# Pseudomonas putida PP_5279 – (S)-ureidoglycine aminohydrolase cupin domain-containing protein

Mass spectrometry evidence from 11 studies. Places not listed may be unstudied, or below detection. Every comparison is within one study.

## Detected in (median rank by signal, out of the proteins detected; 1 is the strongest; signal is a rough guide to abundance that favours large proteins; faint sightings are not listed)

• cultured cells: #1000 of 2000 (10 studies, middle half 1000 to 1200)

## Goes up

• cells of engineered Pseudomonas putida KT2440 strains; evolved strain LSM1 vs parental strain JE3692, both in glucose minimal medium: 1.6-fold (n=4)
• Pseudomonas putida KT2440 engineered strain 2595; 24 h vs 8 h in deepwell plates: 1.6-fold (n=3)
• Pseudomonas putida KT2440 engineered strain 2595; 48 h vs 8 h in deepwell plates: 1.5-fold (n=3)
• Pseudomonas putida KT2440 CRISPRi strains engineered for isoprenol production; CRISPRi PP_0368+PP_0528+PP_0812 vs control strain: 1.5-fold (n=3)

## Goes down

• engineered Pseudomonas putida KT2440 strain grown in M9 minimal medium; p-coumarate added to D-alanine and L-malate vs D-alanine and L-malate alone: 1.6-fold (n=3)
• Pseudomonas putida KT2440 CRISPRi strains engineered for isoprenol production; CRISPRi PP_0813+PP_0814+PP_0815 vs control strain: 1.6-fold (n=3)